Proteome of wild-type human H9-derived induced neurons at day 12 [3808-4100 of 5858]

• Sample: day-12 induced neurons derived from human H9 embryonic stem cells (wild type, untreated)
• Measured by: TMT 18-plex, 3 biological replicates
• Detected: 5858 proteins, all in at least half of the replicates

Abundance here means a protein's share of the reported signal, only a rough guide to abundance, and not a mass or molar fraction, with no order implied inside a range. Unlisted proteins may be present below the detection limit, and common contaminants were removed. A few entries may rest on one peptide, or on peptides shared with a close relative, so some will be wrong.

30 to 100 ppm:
• AAAS – Aladin
• ABHD10 – Palmitoyl-protein thioesterase ABHD10, mitochondrial
• ACOX3 – Peroxisomal acyl-coenzyme A oxidase 3
• ACYP1 – Acylphosphatase-1
• ADAM10 – Disintegrin and metalloproteinase domain-containing protein 10
• ADCY6 – Adenylate cyclase type 6
• ADI1 – Acireductone dioxygenase
• AFG2B – ATPase family gene 2 protein homolog B
• AGT – Angiotensinogen
• ANGEL2 – Protein angel homolog 2
• ANKRD13A – Ankyrin repeat domain-containing protein 13A
• ANKS1A – Ankyrin repeat and SAM domain-containing protein 1A
• APBA2 – Amyloid-beta A4 precursor protein-binding family A member 2
• APC2 – Adenomatous polyposis coli protein 2
• APLP2 – Amyloid beta precursor like protein 2
• ARB2A – Cotranscriptional regulator ARB2A
• ARFIP2 – Arfaptin-2
• ARHGAP10 – Rho GTPase-activating protein 10
• ARHGAP26 – Rho GTPase-activating protein 26
• ARL10 – ADP-ribosylation factor-like protein 10
• ARL8B – ADP-ribosylation factor-like protein 8B
• ARMC1 – Armadillo repeat-containing protein 1
• AS3MT – Arsenite methyltransferase
• ATE1 – Arginyl-tRNA--protein transferase 1
• ATP9B – Probable phospholipid-transporting ATPase IIB
• BCAM – Basal cell adhesion molecule
• BCAS3 – BCAS3 microtubule associated cell migration factor
• BCL7A – B-cell CLL/lymphoma 7 protein family member A
• BMERB1 – bMERB domain-containing protein 1
• BRD8 – Bromodomain-containing protein 8
• BRPF1 – Peregrin
• BRSK1 – Serine/threonine-protein kinase BRSK1
• BRWD3 – Bromodomain and WD repeat-containing protein 3
• C12orf57 – Protein C10
• C18orf32 – UPF0729 protein C18orf32
• C2orf49 – Ashwin
• CASZ1 – Zinc finger protein castor homolog 1
• CBS – Cystathionine beta-synthase
• CBX3 – Chromobox protein homolog 3
• CCDC174 – Coiled-coil domain-containing protein 174
• CCDC25 – Coiled-coil domain-containing protein 25
• CCDC97 – Coiled-coil domain-containing protein 97
• CDC123 – Translation initiation factor eIF2 assembly protein
• CEP131 – Centrosomal protein of 131 kDa
• CEP135 – Centrosomal protein of 135 kDa
• CERS2 – Ceramide synthase 2
• CHMP2B – Charged multivesicular body protein 2b
• CNBP – CCHC-type zinc finger nucleic acid binding protein
• CNOT9 – CCR4-NOT transcription complex subunit 9
• COMMD7 – COMM domain-containing protein 7
• COMMD8 – COMM domain-containing protein 8
• COPZ1 – Coatomer subunit zeta-1
• CPOX – Oxygen-dependent coproporphyrinogen-III oxidase, mitochondrial
• CSK – Tyrosine-protein kinase CSK
• CSRP2 – Cysteine and glycine-rich protein 2
• CUX1 – Homeobox protein cut-like 1
• CYC1 – Cytochrome c1, heme protein, mitochondrial
• DCTN5 – Dynactin subunit 5
• DDX10 – Probable ATP-dependent RNA helicase DDX10
• DDX28 – Probable ATP-dependent RNA helicase DDX28
• DESI2 – Deubiquitinase DESI2
• DGKZ – Diacylglycerol kinase zeta
• DHRS1 – Dehydrogenase/reductase SDR family member 1
• DNAJC5 – DnaJ homolog subfamily C member 5
• DVL1 – Segment polarity protein dishevelled homolog DVL-1
• DYRK1B – Dual specificity tyrosine-phosphorylation-regulated kinase 1B
• E2F4 – Transcription factor E2F4
• EEIG2 – EEIG family member 2
• EHD4 – EH domain-containing protein 4
• EIF2B3 – Translation initiation factor eIF2B subunit gamma
• ELAPOR2 – Endosome/lysosome-associated apoptosis and autophagy regulator family member 2
• EMC8 – ER membrane protein complex subunit 8
• ENC1 – Ectoderm-neural cortex protein 1
• ERCC4 – DNA repair endonuclease XPF
• ERGIC1 – Endoplasmic reticulum-Golgi intermediate compartment protein 1
• ESS2 – Splicing factor ESS-2 homolog
• ETFDH – Electron transfer flavoprotein-ubiquinone oxidoreductase, mitochondrial
• EVI5 – Ecotropic viral integration site 5 protein homolog
• EZH2 – Histone-lysine N-methyltransferase EZH2
• FAM171A2 – Protein FAM171A2
• FAT1 – Protocadherin Fat 1
• FNTB – Protein farnesyltransferase subunit beta
• FRMD5 – FERM domain-containing protein 5
• FUCA1 – Tissue alpha-L-fucosidase
• FXN – Frataxin, mitochondrial
• FYCO1 – FYVE and coiled-coil domain-containing protein 1
• FYN – Tyrosine-protein kinase Fyn
• GARRE1 – Granule associated Rac and RHOG effector protein 1
• GATC – Glutamyl-tRNA(Gln) amidotransferase subunit C, mitochondrial
• GLA – Alpha-galactosidase A
• GNAZ – Guanine nucleotide-binding protein G(z) subunit alpha
• GNL3L – Guanine nucleotide-binding protein-like 3-like protein
• GNPDA2 – Glucosamine-6-phosphate deaminase 2
• GPX8 – Probable glutathione peroxidase 8
• GRIK2 – Glutamate receptor ionotropic, kainate 2
• GZF1 – GDNF-inducible zinc finger protein 1
• HDAC1 – Histone deacetylase 1
• HECTD1 – E3 ubiquitin-protein ligase HECTD1
• HLTF – Helicase-like transcription factor
• HOMER1 – Homer protein homolog 1
• HSD17B11 – Estradiol 17-beta-dehydrogenase 11
• HSDL1 – Inactive hydroxysteroid dehydrogenase-like protein 1
• HSF1 – Heat shock factor protein 1
• HSPA2 – Heat shock-related 70 kDa protein 2
• HSPB1 – Heat shock protein beta-1
• IGF1R – Insulin-like growth factor 1 receptor
• IGFBPL1 – Insulin-like growth factor-binding protein-like 1
• IGSF9B – Protein turtle homolog B
• INPP5K – Inositol polyphosphate 5-phosphatase K
• INSM1 – Insulinoma-associated protein 1
• ITPR1 – Inositol 1,4,5-trisphosphate-gated calcium channel ITPR1
• KAZN – Kazrin
• KEAP1 – Kelch-like ECH-associated protein 1
• KIF13B – Kinesin-like protein KIF13B
• LAMB2 – Laminin subunit beta-2
• LDB1 – LIM domain-binding protein 1
• LIG4 – DNA ligase 4
• LSM14A – Protein LSM14 homolog A
• LYRM2 – LYR motif-containing protein 2
• MACO1 – Macoilin
• MAN1A2 – Mannosyl-oligosaccharide 1,2-alpha-mannosidase IB
• MAP1LC3A – Microtubule-associated protein 1 light chain 3 alpha
• MAP3K7 – Mitogen-activated protein kinase kinase kinase 7
• MAPK8 – Mitogen-activated protein kinase 8
• MBD3 – Methyl-CpG-binding domain protein 3
• MBTD1 – MBT domain-containing protein 1
• MCAT – Malonyl-CoA-acyl carrier protein transacylase, mitochondrial
• MED10 – Mediator of RNA polymerase II transcription subunit 10
• MED19 – Mediator of RNA polymerase II transcription subunit 19
• MED23 – Mediator of RNA polymerase II transcription subunit 23
• MED28 – Mediator of RNA polymerase II transcription subunit 28
• MIER2 – Mesoderm induction early response protein 2
• MMP14 – Matrix metalloproteinase-14
• MOGS – Mannosyl-oligosaccharide glucosidase
• MOSPD2 – Motile sperm domain-containing protein 2
• MRPL12 – Large ribosomal subunit protein bL12m
• MRPL16 – Large ribosomal subunit protein uL16m
• MRPL23 – Large ribosomal subunit protein uL23m
• MRPL48 – Large ribosomal subunit protein mL48
• MRPL50 – Large ribosomal subunit protein mL50
• MRPS25 – Small ribosomal subunit protein mS25
• MRTFA – Myocardin-related transcription factor A
• MTAP – S-methyl-5'-thioadenosine phosphorylase
• MTNAP1 – Mitochondrial nucleoid-associated protein 1
• NAA16 – N-alpha-acetyltransferase 16, NatA auxiliary subunit
• NCOA3 – Nuclear receptor coactivator 3
• NDUFA6 – NADH dehydrogenase [ubiquinone] 1 alpha subcomplex subunit 6
• NELFCD – Negative elongation factor C/D
• NFATC2IP – NFATC2-interacting protein
• NHEJ1 – Non-homologous end-joining factor 1
• NHSL3 – NHS-like protein 3
• NID2 – Nidogen-2
• NOC3L – Nucleolar complex protein 3 homolog
• NOL11 – Nucleolar protein 11
• NOP16 – Nucleolar protein 16
• NR2C2 – Nuclear receptor subfamily 2 group C member 2
• NR6A1 – Nuclear receptor subfamily 6 group A member 1
• NRBF2 – Nuclear receptor-binding factor 2
• NSMCE4A – Non-structural maintenance of chromosomes element 4 homolog A
• OPHN1 – Oligophrenin-1
• ORC4 – Origin recognition complex subunit 4
• OSBPL5 – Oxysterol-binding protein-related protein 5
• OSBPL6 – Oxysterol-binding protein-related protein 6
• P4HA2 – Prolyl 4-hydroxylase subunit alpha-2
• PANX1 – Pannexin-1
• PARL – Presenilin-associated rhomboid-like protein, mitochondrial
• PCTP – Phosphatidylcholine transfer protein
• PCYT1B – Choline-phosphate cytidylyltransferase B
• PDCD4 – Programmed cell death protein 4
• PDLIM1 – PDZ and LIM domain protein 1
• PDXDC1 – Pyridoxal-dependent decarboxylase domain-containing protein 1
• PDZD11 – PDZ domain-containing protein 11
• PELI2 – E3 ubiquitin-protein ligase pellino homolog 2
• PFKFB4 – 6-phosphofructo-2-kinase/fructose-2,6-bisphosphatase 4
• PGAM5 – Serine/threonine-protein phosphatase PGAM5, mitochondrial
• PGAP1 – GPI inositol-deacylase
• PHF10 – PHD finger protein 10
• PHKB – Phosphorylase b kinase regulatory subunit beta
• PI4KB – Phosphatidylinositol 4-kinase beta
• PIBF1 – Progesterone-induced-blocking factor 1
• PIGK – GPI-anchor transamidase
• PITHD1 – PITH domain-containing protein 1
• PJA1 – E3 ubiquitin-protein ligase Praja-1
• PKN2 – Serine/threonine-protein kinase N2
• PLCD1 – 1-phosphatidylinositol 4,5-bisphosphate phosphodiesterase delta-1
• POLDIP2 – Polymerase delta-interacting protein 2
• POLR1F – DNA-directed RNA polymerase I subunit RPA43
• PPFIA4 – B1APN9_HUMAN Liprin-alpha-4
• PPIF – Peptidyl-prolyl cis-trans isomerase F, mitochondrial
• PPM1E – Protein phosphatase 1E
• PPP2R2D – Serine/threonine-protein phosphatase 2A 55 kDa regulatory subunit B delta isoform
• PRCP – Lysosomal Pro-X carboxypeptidase
• PRIM1 – DNA primase small subunit
• PRKCE – Protein kinase C epsilon type
• PRKCI – Protein kinase C iota type
• PRORP – Mitochondrial ribonuclease P catalytic subunit
• PRUNE1 – Exopolyphosphatase PRUNE1
• PTPRD – Receptor-type tyrosine-protein phosphatase delta
• PTRH2 – Peptidyl-tRNA hydrolase 2, mitochondrial
• PUS7 – Pseudouridylate synthase 7 homolog
• RAB3A – Ras-related protein Rab-3A
• RAB5A – Ras-related protein Rab-5A
• RAB9B – Ras-related protein Rab-9B
• RAC3 – Ras-related C3 botulinum toxin substrate 3
• RAD54L2 – Helicase ARIP4
• RAPGEF5 – Rap guanine nucleotide exchange factor 5
• RBM4B – RNA-binding protein 4B
• RGL2 – Ral guanine nucleotide dissociation stimulator-like 2
• RHOG – Rho-related GTP-binding protein RhoG
• RHOQ – Rho-related GTP-binding protein RhoQ
• RP2 – Protein XRP2
• RPUSD2 – Pseudouridylate synthase RPUSD2
• RTN4RL1 – Reticulon-4 receptor-like 1
• SALL4 – Sal-like protein 4
• SBNO1 – Protein strawberry notch homolog 1
• SCO1 – Protein SCO1 homolog, mitochondrial
• SELENON – Selenoprotein N
• SEMA6B – Semaphorin-6B
• SENP3 – Sentrin-specific protease 3
• SEPTIN4 – Septin-4
• SERPINB9 – Serpin B9
• SETD1A – Histone-lysine N-methyltransferase SETD1A
• SIKE1 – Suppressor of IKBKE 1
• SIX4 – Homeobox protein SIX4
• SLC27A1 – Long-chain fatty acid transport protein 1
• SLC4A8 – Electroneutral sodium bicarbonate exchanger 1
• SLC8A2 – Sodium/calcium exchanger 2
• SMNDC1 – Survival of motor neuron-related-splicing factor 30
• SNRPGP15 – Putative small nuclear ribonucleoprotein G-like protein 15
• SNX3 – Sorting nexin-3
• SNX33 – Sorting nexin-33
• SORCS2 – VPS10 domain-containing receptor SorCS2
• SPC25 – Kinetochore protein Spc25
• SPG21 – Maspardin
• SPTLC1 – Serine palmitoyltransferase 1
• SRCIN1 – SRC kinase signaling inhibitor 1
• SRPK1 – SRSF protein kinase 1
• STK38 – Serine/threonine-protein kinase 38
• STX2 – Syntaxin-2
• SUN2 – SUN domain-containing protein 2
• SUZ12 – Polycomb protein SUZ12
• TAB1 – TGF-beta-activated kinase 1 and MAP3K7-binding protein 1
• TAF5 – Transcription initiation factor TFIID subunit 5
• TASOR2 – Protein TASOR 2
• TBC1D5 – TBC1 domain family member 5
• TBCC – Tubulin-specific chaperone C
• TBCEL – Tubulin-specific chaperone cofactor E-like protein
• TBK1 – Serine/threonine-protein kinase TBK1
• TBL1XR1 – F-box-like/WD repeat-containing protein TBL1XR1
• TGFB1 – Transforming growth factor beta-1 proprotein
• THOC6 – THO complex subunit 6
• TIMM23 – Mitochondrial import inner membrane translocase subunit Tim23
• TMED9 – Transmembrane emp24 domain-containing protein 9
• TMEM263 – Transmembrane protein 263
• TMEM30A – Cell cycle control protein 50A
• TMEM33 – Transmembrane protein 33
• TMEM97 – Sigma intracellular receptor 2
• TPPP – Tubulin polymerization-promoting protein
• TRAF2 – TNF receptor-associated factor 2
• TRAPPC4 – Trafficking protein particle complex subunit 4
• TRIM59-IFT80 – Tripartite motif-containing protein 59
• TSPAN7 – Tetraspanin-7
• TST – Thiosulfate sulfurtransferase
• TTC13 – Tetratricopeptide repeat protein 13
• TTC21B – Tetratricopeptide repeat protein 21B
• UBAP1 – Ubiquitin-associated protein 1
• UBL4A – Ubiquitin-like protein 4A
• UBTD2 – Ubiquitin domain-containing protein 2
• UNK – RING finger protein unkempt homolog
• URI1 – Unconventional prefoldin RPB5 interactor 1
• USE1 – Vesicle transport protein USE1
• USP8 – Ubiquitin carboxyl-terminal hydrolase 8
• VAC14 – Protein VAC14 homolog
• VARS2 – Valine--tRNA ligase, mitochondrial
• WDR19 – WD repeat-containing protein 19
• WDR37 – WD repeat-containing protein 37
• WDR5 – WD repeat-containing protein 5
• WDR81 – WD repeat-containing protein 81
• WRNIP1 – ATPase WRNIP1
• XPR1 – Solute carrier family 53 member 1
• YME1L1 – ATP-dependent zinc metalloprotease YME1L1
• ZBTB21 – Zinc finger and BTB domain-containing protein 21
• ZDHHC13 – Palmitoyltransferase ZDHHC13
• ZKSCAN1 – Zinc finger protein with KRAB and SCAN domains 1
• ZMAT4 – Zinc finger matrin-type protein 4
• ZNF24 – Zinc finger protein 24
• ZNF446 – Zinc finger protein 446
• ZNF451 – E3 SUMO-protein ligase ZNF451
• ZNF512 – Zinc finger protein 512
• ZNF579 – Zinc finger protein 579
• ZNF740 – Zinc finger protein 740
• ZNFX1 – NFX1-type zinc finger-containing protein 1
• ZYG11B – Protein zyg-11 homolog B